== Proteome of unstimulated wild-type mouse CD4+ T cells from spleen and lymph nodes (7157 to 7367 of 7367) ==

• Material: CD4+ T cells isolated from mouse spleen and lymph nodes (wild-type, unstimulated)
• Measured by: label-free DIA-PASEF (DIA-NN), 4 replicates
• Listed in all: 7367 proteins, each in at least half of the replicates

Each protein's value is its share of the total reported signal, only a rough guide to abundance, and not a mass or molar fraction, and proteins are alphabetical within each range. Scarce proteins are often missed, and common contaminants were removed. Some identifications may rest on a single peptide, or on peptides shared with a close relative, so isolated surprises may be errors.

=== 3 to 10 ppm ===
{"symbol": "0610012G03Rik", "protein": "RIKEN cDNA 0610012G03 gene"}
{"symbol": "Arln", "protein": "Sarcoplasmic/endoplasmic reticulum calcium ATPase regulator ARLN"}
{"symbol": "Batf", "protein": "Basic leucine zipper transcriptional factor ATF-like"}
{"symbol": "Bnip2", "protein": "BCL2/adenovirus E1B 19 kDa protein-interacting protein 2"}
{"symbol": "Ciao2b", "protein": "Cytosolic iron-sulfur assembly component 2B"}
{"symbol": "Cnrip1", "protein": "CB1 cannabinoid receptor-interacting protein 1"}
{"symbol": "Hdac8", "protein": "Histone deacetylase 8"}
{"symbol": "Ikbip", "protein": "Inhibitor of nuclear factor kappa-B kinase-interacting protein"}
{"symbol": "Il18r1", "protein": "Interleukin-18 receptor 1"}
{"symbol": "Kdm7a", "protein": "Lysine-specific demethylase 7A"}
{"symbol": "Lamtor5", "protein": "Ragulator complex protein LAMTOR5"}
{"symbol": "Maml2", "protein": "Mastermind-like transcriptional coactivator 2"}
{"symbol": "Myo1d", "protein": "Unconventional myosin-Id"}
{"symbol": "Nfib", "protein": "Nuclear factor 1 B-type"}
{"symbol": "Nrxn3", "protein": "Neurexin-3"}
{"symbol": "Panx1", "protein": "Pannexin-1"}
{"symbol": "Parva", "protein": "Alpha-parvin"}
{"symbol": "Pkp4", "protein": "Plakophilin-4"}
{"symbol": "Rbsn", "protein": "Rabenosyn-5"}
{"symbol": "Sh2b1", "protein": "SH2B adapter protein 1"}
{"symbol": "Sipa1l3", "protein": "Signal-induced proliferation-associated 1-like protein 3"}
{"symbol": "Slc66a3", "protein": "Solute carrier family 66 member 3"}
{"symbol": "Slf1", "protein": "SMC5-SMC6 complex localization factor protein 1"}
{"symbol": "Tepsin", "protein": "AP-4 complex accessory subunit Tepsin"}
{"symbol": "Vcpkmt", "protein": "Protein N-lysine methyltransferase METTL21D"}

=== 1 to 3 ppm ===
{"gene": "2210010C04Rik", "protein name": "RIKEN cDNA 2210010C04 gene"}
{"gene": "Abcb6", "protein name": "ATP-binding cassette sub-family B member 6"}
{"gene": "Abcc5", "protein name": "ATP-binding cassette sub-family C member 5"}
{"gene": "Abhd17b", "protein name": "Alpha/beta hydrolase domain-containing protein 17B"}
{"gene": "Afdn", "protein name": "Afadin"}
{"gene": "Anapc16", "protein name": "Anaphase-promoting complex subunit 16"}
{"gene": "Anks1", "protein name": "Ankyrin repeat and SAM domain containing 1"}
{"gene": "Anln", "protein name": "Anillin"}
{"gene": "Arv1", "protein name": "Protein ARV1"}
{"gene": "Atxn7l3", "protein name": "Ataxin-7-like protein 3"}
{"gene": "Bcl7a", "protein name": "B-cell CLL/lymphoma 7 protein family member A"}
{"gene": "Btg2", "protein name": "Protein BTG2"}
{"gene": "C2cd3", "protein name": "C2 domain-containing protein 3"}
{"gene": "Casp9", "protein name": "Caspase-9"}
{"gene": "Casq2", "protein name": "Calsequestrin-2"}
{"gene": "Ccnl1", "protein name": "Cyclin-L1"}
{"gene": "Cd81", "protein name": "CD81 antigen"}
{"gene": "Cdc6", "protein name": "Cell division control protein 6 homolog"}
{"gene": "Cdc7", "protein name": "Cell division cycle 7-related protein kinase"}
{"gene": "Cdin1", "protein name": "CDAN1-interacting nuclease 1"}
{"gene": "Cenph", "protein name": "Centromere protein H"}
{"gene": "Chpt1", "protein name": "Cholinephosphotransferase 1"}
{"gene": "Commd4", "protein name": "COMM domain-containing protein 4"}
{"gene": "Ctsl", "protein name": "Procathepsin L"}
{"gene": "Cxcr4", "protein name": "C-X-C chemokine receptor type 4"}
{"gene": "Dctd", "protein name": "Deoxycytidylate deaminase"}
{"gene": "Dnajc25", "protein name": "DnaJ homolog subfamily C member 25"}
{"gene": "Dnmt3b", "protein name": "DNA (cytosine-5)-methyltransferase 3B"}
{"gene": "Dtl", "protein name": "Denticleless protein homolog"}
{"gene": "Edrf1", "protein name": "Erythroid differentiation-related factor 1"}
{"gene": "Eef1a2", "protein name": "Elongation factor 1-alpha 2"}
{"gene": "Entpd6", "protein name": "Ectonucleoside triphosphate diphosphohydrolase 6"}
{"gene": "Esrra/Esrrb", "protein name": "Steroid hormone receptor ERR1"}
{"gene": "F2", "protein name": "Prothrombin"}
{"gene": "Fam234b", "protein name": "Protein FAM234B"}
{"gene": "Fancd2", "protein name": "Fanconi anemia group D2 protein homolog"}
{"gene": "Fastkd3", "protein name": "FAST kinase domain-containing protein 3, mitochondrial"}
{"gene": "Fbxl17", "protein name": "F-box/LRR-repeat protein 17"}
{"gene": "Fem1aa", "protein name": "Protein fem-1 homolog A-A"}
{"gene": "Fgd2", "protein name": "FYVE, RhoGEF and PH domain-containing protein 2"}
{"gene": "Fmod", "protein name": "Fibromodulin"}
{"gene": "Gen1", "protein name": "Flap endonuclease GEN homolog 1"}
{"gene": "Gid4", "protein name": "Glucose-induced degradation protein 4 homolog"}
{"gene": "Gin1", "protein name": "Gypsy retrotransposon integrase-like protein 1"}
{"gene": "Glcci1", "protein name": "Glucocorticoid-induced transcript 1 protein"}
{"gene": "Glt8d1", "protein name": "Glycosyltransferase 8 domain-containing protein 1"}
{"gene": "Gnptg", "protein name": "N-acetylglucosamine-1-phosphotransferase subunit gamma"}
{"gene": "Gpd1", "protein name": "Glycerol-3-phosphate dehydrogenase [NAD(+)], cytoplasmic"}
{"gene": "Grm1", "protein name": "Metabotropic glutamate receptor 1"}
{"gene": "Gtpbp6", "protein name": "Putative GTP-binding protein 6"}
{"gene": "Gtse1", "protein name": "G2 and S phase-expressed protein 1"}
{"gene": "Gxylt1", "protein name": "Glucoside xylosyltransferase 1"}
{"gene": "Gzf1", "protein name": "GDNF-inducible zinc finger protein 1"}
{"gene": "Gzmc", "protein name": "Granzyme C"}
{"gene": "Has1", "protein name": "Hyaluronan synthase 1"}
{"gene": "Herpud1", "protein name": "Homocysteine-responsive endoplasmic reticulum-resident ubiquitin-like domain member 1 protein"}
{"gene": "Hmgcr", "protein name": "3-hydroxy-3-methylglutaryl-coenzyme A reductase"}
{"gene": "Hypk", "protein name": "Huntingtin-interacting protein K"}
{"gene": "Icmt", "protein name": "Protein-S-isoprenylcysteine O-methyltransferase"}
{"gene": "Ier5", "protein name": "Immediate early response gene 5 protein"}
{"gene": "Ift80", "protein name": "Intraflagellar transport protein 80 homolog"}
{"gene": "Ighg2c", "protein name": "Immunoglobulin heavy constant gamma 2C"}
{"gene": "Ighv10-3", "protein name": "Immunoglobulin heavy variable V10-3"}
{"gene": "Ighv3-6", "protein name": "Ig heavy chain V region 3-6"}
{"gene": "Ilrun", "protein name": "Protein ILRUN"}
{"gene": "Irak2", "protein name": "Interleukin-1 receptor-associated kinase-like 2"}
{"gene": "Itga9", "protein name": "Integrin alpha-9"}
{"gene": "Kalrn", "protein name": "Kalirin"}
{"gene": "Kctd5", "protein name": "BTB/POZ domain-containing protein KCTD5"}
{"gene": "Kiaa0753", "protein name": "Protein moonraker"}
{"gene": "Kif20a", "protein name": "Kinesin-like protein KIF20A"}
{"gene": "Klhdc2", "protein name": "Kelch domain-containing protein 2"}
{"gene": "Krcc1", "protein name": "Lysine-rich coiled-coil protein 1"}
{"gene": "L1td1", "protein name": "LINE-1 type transposase domain-containing protein 1"}
{"gene": "Ldhd", "protein name": "Probable D-lactate dehydrogenase, mitochondrial"}
{"gene": "Ldlr", "protein name": "Low-density lipoprotein receptor"}
{"gene": "Lss", "protein name": "Lanosterol synthase"}
{"gene": "Mcm8", "protein name": "DNA helicase MCM8"}
{"gene": "Mdm2", "protein name": "E3 ubiquitin-protein ligase Mdm2"}
{"gene": "Mdm4", "protein name": "Protein Mdm4"}
{"gene": "Med29", "protein name": "Mediator of RNA polymerase II transcription subunit 29"}
{"gene": "Mettl21A", "protein name": "Protein N-lysine methyltransferase METTL21A"}
{"gene": "Midn", "protein name": "Midnolin"}
{"gene": "Mis18a", "protein name": "Protein Mis18-alpha"}
{"gene": "Mmgt2", "protein name": "Membrane magnesium transporter 2"}
{"gene": "Mrpl30", "protein name": "Large ribosomal subunit protein uL30m"}
{"gene": "Myo9a", "protein name": "Unconventional myosin-IXa"}
{"gene": "Nf2", "protein name": "Merlin"}
{"gene": "Nrif1", "protein name": "Neurotrophin receptor-interacting factor 1"}
{"gene": "Nsl1", "protein name": "Kinetochore-associated protein NSL1 homolog"}
{"gene": "Osbpl5", "protein name": "Oxysterol-binding protein-related protein 5"}
{"gene": "P3h1", "protein name": "Prolyl 3-hydroxylase 1"}
{"gene": "Pabpc6", "protein name": "Polyadenylate-binding protein"}
{"gene": "Patj", "protein name": "InaD-like protein"}
{"gene": "Pigg", "protein name": "GPI ethanolamine phosphate transferase 2"}
{"gene": "Plagl2", "protein name": "PLAGL2"}
{"gene": "Ppp1r12b", "protein name": "Protein phosphatase 1 regulatory subunit 12B"}
{"gene": "Ppp2cb", "protein name": "Serine/threonine-protein phosphatase 2A catalytic subunit beta isoform"}
{"gene": "Pprc1", "protein name": "Peroxisome proliferator-activated receptor gamma coactivator-related protein 1"}
{"gene": "Psen1", "protein name": "Presenilin-1"}
{"gene": "Pter", "protein name": "N-acetyltaurine hydrolase"}
{"gene": "Q9CWB7", "protein name": "Glutaredoxin-like protein C5orf63 homolog"}
{"gene": "Rab30", "protein name": "Ras-related protein Rab-30"}
{"gene": "Rad51d", "protein name": "DNA repair protein RAD51 homolog 4"}
{"gene": "Rara", "protein name": "Retinoic acid receptor alpha"}
{"gene": "Rasgrp1", "protein name": "RAS guanyl-releasing protein 1"}
{"gene": "Rassf7", "protein name": "Ras association domain-containing protein 7"}
{"gene": "Repin1", "protein name": "DNA-binding protein REPIN1"}
{"gene": "Retsat", "protein name": "All-trans-retinol 13,14-reductase"}
{"gene": "Rhbdd2", "protein name": "Rhomboid domain-containing protein 2"}
{"gene": "Rhob", "protein name": "Rho-related GTP-binding protein RhoB"}
{"gene": "Rmdn2", "protein name": "Regulator of microtubule dynamics protein 2"}
{"gene": "RO60", "protein name": "RNA-binding protein Ro60"}
{"gene": "Sall2", "protein name": "Sal-like protein 2"}
{"gene": "Selenoi", "protein name": "Ethanolaminephosphotransferase 1"}
{"gene": "Sh3bgrl2", "protein name": "SH3 domain-binding glutamic acid-rich-like protein 2"}
{"gene": "Sh3rf1", "protein name": "E3 ubiquitin-protein ligase SH3RF1"}
{"gene": "Sik2", "protein name": "Serine/threonine-protein kinase SIK2"}
{"gene": "Simc1", "protein name": "SUMO-interacting motif-containing protein 1"}
{"gene": "Slc12a9", "protein name": "Solute carrier family 12 member 9"}
{"gene": "Slc31a1", "protein name": "High affinity copper uptake protein 1"}
{"gene": "Slc38a2", "protein name": "Sodium-coupled neutral amino acid symporter 2"}
{"gene": "Slc7a1", "protein name": "High affinity cationic amino acid transporter 1"}
{"gene": "Snapc1", "protein name": "snRNA-activating protein complex subunit 1"}
{"gene": "Snrnp35", "protein name": "U11/U12 small nuclear ribonucleoprotein 35 kDa protein"}
{"gene": "Sppl2a", "protein name": "Signal peptide peptidase-like 2A"}
{"gene": "Sprtn", "protein name": "DNA-dependent metalloprotease SPRTN"}
{"gene": "Stard4", "protein name": "StAR-related lipid transfer protein 4"}
{"gene": "Tcf4", "protein name": "Transcription factor 4"}
{"gene": "Tet2", "protein name": "Methylcytosine dioxygenase TET2"}
{"gene": "Tfb2m", "protein name": "Dimethyladenosine transferase 2, mitochondrial"}
{"gene": "Timm8b", "protein name": "Mitochondrial import inner membrane translocase subunit Tim8 B"}
{"gene": "Tmco4", "protein name": "Transmembrane and coiled-coil domain-containing protein 4"}
{"gene": "Tmem135", "protein name": "Transmembrane protein 135"}
{"gene": "Tmem9b", "protein name": "Transmembrane protein 9B"}
{"gene": "Tor2a", "protein name": "Torsin-2A"}
{"gene": "Traf4", "protein name": "TNF receptor-associated factor 4"}
{"gene": "Trav14-2", "protein name": "T cell receptor alpha variable 14-3"}
{"gene": "Triap1", "protein name": "TP53-regulated inhibitor of apoptosis 1"}
{"gene": "Trim26", "protein name": "Tripartite motif-containing protein 26"}
{"gene": "Tsen15", "protein name": "tRNA-splicing endonuclease subunit Sen15"}
{"gene": "Tspan8", "protein name": "Tetraspanin-8"}
{"gene": "Tspan9", "protein name": "Tetraspanin-9"}
{"gene": "Ttk", "protein name": "Dual specificity protein kinase TTK"}
{"gene": "Twsg1", "protein name": "Twisted gastrulation protein homolog 1"}
{"gene": "Wdfy1", "protein name": "WD repeat and FYVE domain-containing protein 1"}
{"gene": "Wrap53", "protein name": "Telomerase Cajal body protein 1"}
{"gene": "Wrn", "protein name": "Bifunctional 3'-5' exonuclease/ATP-dependent helicase WRN"}
{"gene": "Xylt1", "protein name": "Xylosyltransferase 1"}
{"gene": "Zfp472", "protein name": "Zinc finger protein 472"}
{"gene": "Zfp644", "protein name": "Zinc finger protein 644"}
{"gene": "Zfp715", "protein name": "Zinc finger protein 715"}
{"gene": "Zfp930", "protein name": "Zinc finger protein 930"}
{"gene": "Zfp955a", "protein name": "Zinc finger protein 422, related sequence 1"}
{"gene": "Zmym6", "protein name": "Zinc finger, MYM-type 6"}
{"gene": "Znf276", "protein name": "Zinc finger protein 276"}
{"gene": "Zscan22", "protein name": "Zinc finger and SCAN domain-containing 22"}

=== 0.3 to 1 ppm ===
{"symbol": "Chtf8", "protein": "Chromosome transmission fidelity protein 8 homolog"}
{"symbol": "Dgcr2", "protein": "Integral membrane protein DGCR2/IDD"}
{"symbol": "Dusp3", "protein": "Dual specificity protein phosphatase 3"}
{"symbol": "G6pc3", "protein": "Glucose-6-phosphatase 3"}
{"symbol": "Gstt3", "protein": "Glutathione S-transferase theta-3"}
{"symbol": "Hps3", "protein": "BLOC-2 complex member HPS3"}
{"symbol": "Ighv5-9-1", "protein": "Immunoglobulin heavy variable 5-9-1"}
{"symbol": "Izumo1r", "protein": "Sperm-egg fusion protein Juno"}
{"symbol": "Maff", "protein": "Transcription factor MafF"}
{"symbol": "Mctp2", "protein": "Multiple C2 and transmembrane domain-containing protein 2"}
{"symbol": "Milr1", "protein": "Allergin-1"}
{"symbol": "Mlh3", "protein": "MutL homolog 3"}
{"symbol": "Mrps17", "protein": "Small ribosomal subunit protein uS17m"}
{"symbol": "Nrip1", "protein": "Nuclear receptor-interacting protein 1"}
{"symbol": "Smco1", "protein": "Single-pass membrane and coiled-coil domain-containing protein 1"}
{"symbol": "Smim7", "protein": "Small integral membrane protein 7"}
{"symbol": "Thbs4", "protein": "Thrombospondin-4"}
{"symbol": "Tmem177", "protein": "Transmembrane protein 177"}
{"symbol": "Tmem181a", "protein": "Transmembrane protein 181A"}
{"symbol": "Tomm7", "protein": "Mitochondrial import receptor subunit TOM7 homolog"}
{"symbol": "Ttc19", "protein": "Tetratricopeptide repeat protein 19, mitochondrial"}
{"symbol": "Ube2e3", "protein": "Ubiquitin-conjugating enzyme E2 E3"}
{"symbol": "Usp30", "protein": "Ubiquitin carboxyl-terminal hydrolase 30"}
{"symbol": "Zfp131", "protein": "Zinc finger protein 131"}
{"symbol": "Zfp91", "protein": "E3 ubiquitin-protein ligase ZFP91"}
{"symbol": "Znf431", "protein": "Zinc finger protein 431"}

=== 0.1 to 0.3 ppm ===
{"gene": "Kxd1", "protein": "KxDL motif-containing protein 1"}
{"gene": "Rint1", "protein": "RAD50-interacting protein 1"}
{"gene": "Slc26a2", "protein": "Sulfate transporter"}